CTHT_0056440 (Small ribosomal subunit protein uS11m), Chaetomium thermophilum

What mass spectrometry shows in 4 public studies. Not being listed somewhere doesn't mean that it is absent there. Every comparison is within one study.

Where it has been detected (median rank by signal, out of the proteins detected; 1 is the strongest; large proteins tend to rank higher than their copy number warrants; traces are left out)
* cultured cells; rank 2100 of 5000 (1 study)
* mycelium; rank 1800 of 3700 (1 study)

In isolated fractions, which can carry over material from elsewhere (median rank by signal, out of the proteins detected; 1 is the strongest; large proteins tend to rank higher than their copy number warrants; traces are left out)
* cultured cells, high-molecular-weight SEC fractions; rank 660 of 3000 (1 study)

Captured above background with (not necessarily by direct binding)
* SND3-TwinStrep/CCDC47-FLAG pull-down vs wild-type control pull-down, both in the ribosome-pellet fraction — ribosome-pellet fraction of anti-FLAG pull-downs from Chaetomium thermophilum membranes — quantified only in SND3/CCDC47 pellet (n=4)